Title: Sus scrofa EPRS1 Bifunctional glutamate/proline--tRNA ligase

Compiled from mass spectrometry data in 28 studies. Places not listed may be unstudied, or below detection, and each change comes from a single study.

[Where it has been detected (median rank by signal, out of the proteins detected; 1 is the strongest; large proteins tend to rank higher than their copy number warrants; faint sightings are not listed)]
anterior pituitary cells	no. 190 of 6400 (1 study)
IPEC-J2 cells (Sus scrofa with Salmonella enterica)	no. 120 of 2100 (1 study)
endometrium	no. 220 of 5100 (1 study)
IPEC-J2 cells	no. 150 of 2000 (1 study)
pituitary gland	no. 340 of 6400 (1 study)
pancreas	no. 370 of 6500 (2 studies, 320 to 420)
pancreatic ductal organoids	no. 550 of 8300 (1 study)
airway leukocytes	no. 320 of 2400 (1 study)
cerebral cortex	no. 530 of 4600 (1 study)
lung lower lobe	no. 470 of 3200 (1 study)
lung upper lobe	no. 450 of 2900 (1 study)
fermented sausage (Sus scrofa with Lactococcus lactis)	no. 370 of 1900 (1 study)
heart	no. 440 of 2400 (1 study)
jejunum (Sus scrofa domesticus with Porcine epidemic diarrhea virus)	no. 330 of 1300 (1 study)
liver	no. 570 of 3700 (2 studies, 510 to 620)
jejunum	no. 350 of 1300 (1 study)
kidney	no. 580 of 3300 (1 study)
caudate nucleus	no. 740 of 5100 (1 study)
longissimus dorsi muscle	no. 860 of 5100 (1 study)
granulosa cells	no. 690 of 3100 (1 study)
breast	no. 580 of 2200 (1 study)
lung	no. 840 of 4200 (2 studies, 450 to 1200)
artery	no. 680 of 2100 (1 study)
lung	no. 1100 of 4600 (1 study)
heart	no. 600 of 1400 (1 study)
heart left ventricle	no. 910 of 2400 (2 studies, 810 to 1000)
skeletal muscle	no. 1100 of 3000 (1 study)
oocytes	no. 890 of 1700 (1 study)
vocal fold	no. 950 of 1600 (1 study)

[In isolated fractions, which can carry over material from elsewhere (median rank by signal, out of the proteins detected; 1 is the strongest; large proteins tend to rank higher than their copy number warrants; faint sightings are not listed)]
gastric parietal cells, tubulovesicles	no. 440 of 2400 (1 study)
gastric parietal cells, stimulation-associated vesicles	no. 520 of 2400 (1 study)
artery, decellularized extracellular matrix	no. 620 of 2400 (1 study)